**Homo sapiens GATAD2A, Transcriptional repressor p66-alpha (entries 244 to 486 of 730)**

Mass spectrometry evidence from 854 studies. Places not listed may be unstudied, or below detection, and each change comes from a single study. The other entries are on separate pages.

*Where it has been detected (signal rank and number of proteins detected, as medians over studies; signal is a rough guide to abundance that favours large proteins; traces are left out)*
AML blasts  no. 2000 of 5800 (2 studies, 1900 to 2100)
143B cells  no. 1800 of 4500 (1 study)
MelJuSo cells  no. 2200 of 6700 (1 study)
regulatory T cells  no. 1500 of 3100 (1 study)
OCI cells  no. 1400 of 2900 (1 study)
prostate cancer cells  no. 2300 of 7100 (3 studies, 870 to 2300)
Caki-2 cells  no. 1500 of 3300 (1 study)
SH-SY5Y cells  no. 2300 of 7500 (11 studies, middle half 2100 to 3000)
NB1 cells  no. 2500 of 8300 (2 studies, 2100 to 2900)
acute myeloid leukemia cells  no. 1800 of 4300 (1 study)
MOLM-13 cells  no. 2100 of 5800 (3 studies, 1500 to 2800)
T cells  no. 1800 of 4200 (6 studies, 1300 to 2800)
WM239A cells  no. 2300 of 7200 (1 study)
ventricular zone  no. 1400 of 2600 (1 study)
medulloblastoma tumor  no. 2500 of 8300 (1 study)
Hs 578T cells  no. 2100 of 5600 (2 studies, 1800 to 2300)
Caco-2 cells (Homo sapiens with Severe acute respiratory syndrome coronavirus 2)  no. 1900 of 4900 (3 studies, 1700 to 2300)
Panc 10.05 cells  no. 2000 of 5500 (1 study)
UM-UC-3 cells  no. 1800 of 4100 (2 studies, 1500 to 2100)
skin-derived mast cells  no. 1800 of 4100 (1 study)
prostate tumor orthograft (Homo sapiens with Mus musculus)  no. 1400 of 2700 (1 study)
HD-MB03 cells  no. 1800 of 4300 (2 studies, 1600 to 2100)
NCI-H1568 cells  no. 2400 of 7200 (1 study)
Ramos cells  no. 1900 of 4500 (5 studies, 1400 to 3300)
osteoblasts  no. 2400 of 7100 (1 study)
cerebral organoids  no. 2400 of 7200 (4 studies, 2000 to 3700)
bone marrow plasma cells  no. 2200 of 5900 (1 study)
Huh-7 Lunet cells  no. 1500 of 2700 (1 study)
DKFZ-BT66 cells  no. 2100 of 5700 (1 study)
testis  no. 2100 of 5700 (1 study)
PL45 cells  no. 1400 of 2500 (1 study)
HPAF-II cells  no. 1500 of 2700 (3 studies, 1300 to 2400)
H1299 cells  no. 2400 of 7300 (3 studies, 2000 to 4900)
melanoma tumor  no. 1500 of 2700 (1 study)
esophagus  no. 2200 of 5800 (3 studies, 2100 to 4000)
fibroblasts  no. 2400 of 7300 (3 studies, 1800 to 2700)
SW620 cells  no. 2300 of 6700 (4 studies, 1500 to 2700)
AC16 cells  no. 2300 of 6500 (2 studies, 1800 to 2800)
Capan-2 cells  no. 1700 of 3700 (2 studies, 1100 to 2400)
hESC-derived organoids  no. 2400 of 7200 (1 study)
HEK293 Flp-In cells  no. 2700 of 8400 (1 study)
RMG-1 cells  no. 1500 of 2500 (1 study)
NCI-H660 cells  no. 2800 of 9500 (1 study)
CD4+ CAR-T cells  no. 2100 of 5100 (1 study)
conventional CD4+ T cells  no. 1600 of 3000 (1 study)
valve interstitial cells  no. 2500 of 7600 (1 study)
kidney tubular epithelial cells  no. 2800 of 9200 (1 study)
HK-2 cells  no. 2000 of 4600 (2 studies)
thymus  no. 1600 of 3100 (1 study)
MNT-1 cells  no. 2200 of 5800 (2 studies, 1500 to 3000)
RPMI-8226 cells  no. 2300 of 6200 (2 studies, 1800 to 2800)
LX-2 cells  no. 2500 of 7300 (2 studies, 2300 to 2800)
OVSAHO cells  no. 2100 of 5000 (1 study)
iPSC-derived myoblasts  no. 2200 of 5700 (1 study)
Merkel cell carcinoma xenograft tumor (Homo sapiens with Mus musculus)  no. 3100 of 11000 (1 study)
Calu-3 cells  no. 2600 of 7400 (2 studies, 1600 to 3500)
22Rv1 cells  no. 2100 of 5100 (6 studies, 1400 to 2900)
CD34+ bone marrow cells  no. 1900 of 4100 (1 study)
OV81.2 cells  no. 2500 of 7200 (1 study)
NCI-H1975 cells  no. 2200 of 5500 (2 studies, 2000 to 2400)
SW480 and SW620 cells  no. 1800 of 3700 (1 study)
ES-2 cells  no. 2100 of 4800 (1 study)
VM-Cub-1 cells  no. 1500 of 2400 (1 study)
Flp-In 293 cells  no. 2600 of 7700 (1 study)
THP-1 macrophages  no. 2200 of 5500 (5 studies, 1500 to 2900)
diffuse intrinsic pontine glioma cells  no. 1500 of 2600 (1 study)
breast tumor  no. 2100 of 4700 (4 studies, 1700 to 2500)
cultured cancer cells  no. 2800 of 8300 (1 study)
N/TERT keratinocytes  no. 2100 of 4700 (1 study)
BE(2)-C cells  no. 2600 of 7400 (1 study)
iPS cells  no. 1800 of 3400 (5 studies, 1000 to 2200)
DKFZ-BT40 cells  no. 2300 of 5600 (1 study)
trophoblast stem cells  no. 2200 of 5200 (2 studies, 1900 to 2500)
PC-3 cells  no. 2500 of 6400 (7 studies, 1400 to 3100)
Expi293F cells  no. 1800 of 3400 (1 study)
JeKo-1 cells  no. 2300 of 5500 (1 study)
C3A cells  no. 1800 of 3400 (1 study)
A549 cells (Homo sapiens with Influenza A virus)  no. 2900 of 8600 (3 studies, 1600 to 4300)
HFF-1 cells (Homo sapiens with Human betaherpesvirus 5)  no. 2200 of 5100 (1 study)
RPTEC/TERT1 cells  no. 2000 of 4000 (1 study)
HepG2 cells  no. 2600 of 7200 (15 studies, middle half 2300 to 3300)
SW1463 cells  no. 2900 of 8600 (1 study)
ECRF24 cells  no. 1800 of 3300 (1 study)
dermal microvascular endothelial cells  no. 2600 of 6700 (2 studies, 1900 to 3300)
Calu-3 cells (Homo sapiens with Severe acute respiratory syndrome coronavirus 2)  no. 2700 of 7400 (3 studies, 1900 to 3600)
peripheral blood mononuclear cells  no. 2500 of 6100 (4 studies, 1700 to 2600)
MCF10A cells  no. 2600 of 6800 (6 studies, 2100 to 3600)
lentoid bodies  no. 3000 of 8700 (1 study)
OV231 cells  no. 2700 of 7200 (1 study)
LNCaP cells  no. 2500 of 6000 (5 studies, 2100 to 3000)
HPNE cells  no. 2200 of 4900 (1 study)
HFFF-TERT fibroblasts (Homo sapiens with human cytomegalovirus)  no. 2700 of 7300 (1 study)
LPS141 cells  no. 2900 of 8200 (1 study)
neuroblastoma cells  no. 2000 of 3800 (1 study)
skin tumor  no. 2600 of 6500 (1 study)
TT cells  no. 2900 of 8100 (1 study)
colon  no. 2100 of 4400 (5 studies, 65 to 2600)
ovarian tumor  no. 2900 of 8100 (2 studies, 1400 to 4500)
urothelial cells (Homo sapiens with BK polyomavirus)  no. 2800 of 7500 (1 study)
HFFF2 cells (Homo sapiens with Human betaherpesvirus 5)  no. 2700 of 6800 (1 study)
lymphoma cell lines  no. 3100 of 9100 (1 study)
HCCLM3 cells  no. 2500 of 5800 (1 study)
A-498 cells  no. 2400 of 5300 (2 studies, 1500 to 3300)
peripheral blood leukocytes  no. 2100 of 4100 (1 study)
92-1 cells  no. 1800 of 2900 (1 study)
UPMM3 cells  no. 1800 of 3200 (1 study)
patient-derived glioblastoma cells  no. 2100 of 4100 (1 study)
fibroblasts (Homo sapiens with Murine respirovirus)  no. 2800 of 7300 (1 study)
HEK293T cells (Homo sapiens with Severe acute respiratory syndrome coronavirus 2)  no. 2400 of 5200 (1 study)
HEK293A cells  no. 2200 of 4400 (1 study)
foreskin fibroblasts  no. 2800 of 7200 (1 study)
OVCAR-3 cells  no. 3100 of 8700 (2 studies, 2500 to 3600)
colon cancer cells  no. 2600 of 6100 (1 study)
SK-MEL-147 cells  no. 2900 of 8000 (1 study)
OVCAR-8 cells  no. 2600 of 6300 (2 studies, 1100 to 4100)
SK-MEL-2 cells  no. 2900 of 8000 (1 study)
PNT1A cells  no. 2400 of 5300 (1 study)
HPAC cells  no. 2200 of 4300 (2 studies, 1300 to 3000)
intrahepatic cholangiocarcinoma cell lines  no. 1700 of 2700 (1 study)
chronic lymphocytic leukemia cells  no. 2100 of 4000 (2 studies, 1700 to 2500)
DLD-1 cells  no. 2000 of 3800 (9 studies, middle half 1700 to 2700)
endothelial colony forming cells  no. 3000 of 8300 (1 study)
imBMEP-A cells  no. 2000 of 3500 (1 study)
SK-N-BE(2)-C cells  no. 2300 of 4700 (1 study)
PANC-1 cells  no. 3000 of 7800 (3 studies, 2500 to 3700)
astrocytes  no. 1600 of 2400 (1 study)
melanoma  no. 2900 of 7400 (2 studies, 2100 to 3700)
Ishikawa cells  no. 2500 of 5400 (2 studies, 2300 to 2600)
BT-549 cells  no. 2800 of 7000 (3 studies, 2400 to 4600)
breast  no. 2600 of 5900 (1 study)
low-density neutrophils  no. 1900 of 3200 (1 study)
renal proximal tubular epithelial cells  no. 3000 of 7500 (1 study)
brain endothelial cells  no. 3100 of 8500 (1 study)
skin fibroblasts  no. 2200 of 4100 (3 studies, 1700 to 3200)
urothelial cells  no. 3000 of 7500 (1 study)
A431/CCKBR cells  no. 2000 of 3500 (1 study)
Hs 766T cells  no. 1800 of 2700 (1 study)
A549 cells  no. 2900 of 6900 (19 studies, middle half 2300 to 3900)
pericytes (Homo sapiens with Severe acute respiratory syndrome coronavirus 2)  no. 2800 of 6500 (1 study)
renal proximal tubular epithelial cells (Homo sapiens with BK polyomavirus)  no. 3000 of 7500 (1 study)
colorectal adenoma  no. 2500 of 5200 (2 studies, 2300 to 2700)
DAOY cells  no. 2700 of 5900 (2 studies, 2100 to 3300)
kidney tubules  no. 2400 of 5000 (1 study)
colorectal cancer organoids  no. 2800 of 6300 (2 studies, 1600 to 3900)
PeTa cells  no. 2100 of 3700 (1 study)
brain microvascular endothelial cells  no. 2500 of 5100 (4 studies, 2000 to 3000)
kidney endothelial cells  no. 3200 of 8500 (1 study)
iPSC-derived neurons  no. 2900 of 6800 (6 studies, 1300 to 5000)
HCT-15 cells  no. 2700 of 5900 (2 studies, 2500 to 2900)
aortic endothelial cells  no. 3300 of 8600 (1 study)
pericytes (Homo sapiens with Human immunodeficiency virus 1 with Severe acute respiratory syndrome coronavirus 2)  no. 2900 of 6500 (1 study)
metastatic pancreatic ductal adenocarcinoma tumor  no. 3000 of 7000 (1 study)
GAMG cells  no. 3000 of 7000 (2 studies, 2400 to 3600)
H441 cells  no. 3100 of 7600 (3 studies, 1700 to 3400)
U2OS cells  no. 2900 of 6700 (11 studies, middle half 2300 to 3200)
stem cell-derived islets  no. 2400 of 4700 (1 study)
ERα-CALUX cells  no. 2500 of 4700 (1 study)
2102Ep cells  no. 2000 of 3200 (1 study)
lung  no. 3600 of 9800 (2 studies, 2700 to 4600)
liver sinusoidal endothelial cells  no. 3000 of 6800 (1 study)
HLE-B3 cells  no. 2500 of 4600 (1 study)
C-28/I2 cells  no. 2300 of 3800 (1 study)
Huh7 xenograft tumor (Homo sapiens with Mus musculus)  no. 2400 of 4400 (1 study)
IGROV1 cells  no. 2700 of 5200 (1 study)
fibroblasts (Homo sapiens with human cytomegalovirus)  no. 3000 of 6600 (1 study)
lung endothelial cells  no. 3400 of 8500 (1 study)
HT-1080 cells  no. 2600 of 5000 (5 studies, 1600 to 3100)
cardiac organoids  no. 3000 of 6600 (1 study)
A549-ACE2 cells (Homo sapiens with Severe acute respiratory syndrome-related coronavirus)  no. 2600 of 4800 (1 study)
iPSC-derived astrocytes  no. 3100 of 6900 (2 studies, 2400 to 3800)
cancer-associated fibroblasts  no. 3100 of 6700 (2 studies, 1300 to 4800)
transplanted colon organoids  no. 3100 of 6700 (1 study)
pancreatic neuroendocrine neoplasm  no. 3200 of 7000 (1 study)
iPSC-derived retinal pigment epithelium  no. 3300 of 7600 (1 study)
jejunal enteroids  no. 3100 of 6700 (1 study)
lung microvascular endothelial cells  no. 2600 of 4600 (1 study)
A549 cells (Homo sapiens with Severe acute respiratory syndrome coronavirus 2)  no. 3000 of 6000 (2 studies, 2200 to 3700)
BLM cells  no. 3400 of 7700 (1 study)
SK-N-SH cells (Homo sapiens with Severe acute respiratory syndrome coronavirus 2)  no. 2600 of 4600 (1 study)
skin  no. 2800 of 5200 (1 study)
WPMY-1 cells  no. 2100 of 3100 (1 study)
HSC-6 cells  no. 2200 of 3200 (1 study)
HUVEC  no. 3400 of 7500 (4 studies, 3100 to 3700)
enteroids  no. 3100 of 6300 (1 study)
head and neck squamous cell carcinoma tumor  no. 3700 of 9200 (1 study)
pericytes  no. 3100 of 6500 (1 study)
pluripotent stem cell-derived neurons  no. 2500 of 4100 (1 study)
T47D cells  no. 3000 of 5900 (3 studies, 2300 to 4200)
glioblastoma cells  no. 3400 of 7200 (3 studies, 1900 to 5600)
KM12SM cells  no. 3200 of 6700 (1 study)
colorectal tumor  no. 3500 of 8000 (2 studies, 2900 to 4200)
SNU-387 cells  no. 3100 of 6300 (2 studies, 3000 to 3300)
AsPC-1 cells  no. 2900 of 5300 (2 studies, 2700 to 3100)
HFF-1 cells  no. 3400 of 7200 (2 studies, 2200 to 4500)
OMM2.5 cells  no. 2300 of 3400 (1 study)
OKF6/TERT1 cells  no. 2600 of 4100 (1 study)
MUTZ-3 cells  no. 2600 of 4200 (1 study)
liver endothelial cells  no. 3700 of 8400 (1 study)
AGS cells  no. 2900 of 5300 (3 studies, 1300 to 3100)
EBC-1 cells  no. 3400 of 7100 (1 study)
dermal fibroblasts  no. 3200 of 6200 (4 studies, 2400 to 4800)
double-positive cells  no. 3100 of 5800 (1 study)
NCI-H23 cells  no. 3200 of 6100 (2 studies, 2200 to 4100)
RPE-1 cells  no. 2800 of 4600 (1 study)
adrenal gland  no. 3400 of 6900 (2 studies, 2500 to 4300)
granulosa cells  no. 2900 of 5200 (2 studies, 2700 to 3200)
NCI-H2030 cells  no. 3600 of 7900 (1 study)
cardiac endothelial cells  no. 3800 of 8400 (1 study)
induced hepatocytes  no. 3200 of 5900 (1 study)
macrophages  no. 2600 of 3900 (1 study)
coronary artery endothelial cells  no. 2900 of 4800 (2 studies, 2700 to 3100)
epidermis of skin equivalent  no. 2500 of 3700 (1 study)
SCaBER cells  no. 3100 of 5400 (1 study)
neurons  no. 3200 of 5800 (1 study)
A549 cells (Homo sapiens with Human adenovirus C serotype 5)  no. 3100 of 5600 (1 study)
HepAD38 cells  no. 2800 of 4400 (1 study)
intestinal organoid monolayers (Homo sapiens with microbial community)  no. 3400 of 6300 (1 study)
blood neutrophils  no. 2800 of 4400 (4 studies, 2300 to 3500)
KMS-34 cells  no. 2900 of 4700 (1 study)
iPSC-derived astrocytes (Homo sapiens with JC polyomavirus)  no. 3700 of 7600 (1 study)
DU145 cells  no. 3400 of 6200 (2 studies, 3200 to 3500)
NCI-H292 cells  no. 3300 of 6000 (1 study)
A673 cells  no. 3300 of 5900 (2 studies, 2700 to 3900)
bronchial epithelial cells (Homo sapiens with Severe acute respiratory syndrome coronavirus 2)  no. 3200 of 5400 (1 study)
telencephalic organoids  no. 3400 of 5900 (1 study)
BT-474 cells  no. 3400 of 6100 (3 studies, 2400 to 3700)
cortical organoids  no. 3000 of 4700 (2 studies, 2300 to 3800)
bronchial epithelial cells  no. 3300 of 5500 (1 study)
keratinocytes  no. 2900 of 4300 (1 study)
jejunal enterocytes  no. 3500 of 6200 (1 study)
prostate cancer organoids  no. 3700 of 7100 (1 study)
IMR-90 cells  no. 3900 of 7500 (1 study)
umbilical vein endothelial cells  no. 3500 of 6200 (2 studies, 3200 to 3800)
dermal lymphatic endothelial cells  no. 3100 of 4600 (1 study)
KM12C cells  no. 3700 of 6800 (1 study)
blood outgrowth endothelial cells  no. 4100 of 8300 (1 study)
HFFF2 cells  no. 3700 of 6700 (1 study)
H4 cells  no. 3200 of 5100 (1 study)
bronchial epithelial cells (Homo sapiens with Severe acute respiratory syndrome-related coronavirus)  no. 3300 of 5400 (1 study)
liver metastasis  no. 3800 of 7000 (1 study)
monocyte-derived macrophages  no. 3500 of 5800 (4 studies, 3400 to 4500)
HBEC3-KT cells  no. 3100 of 4600 (1 study)
mesangial cells  no. 3800 of 6800 (1 study)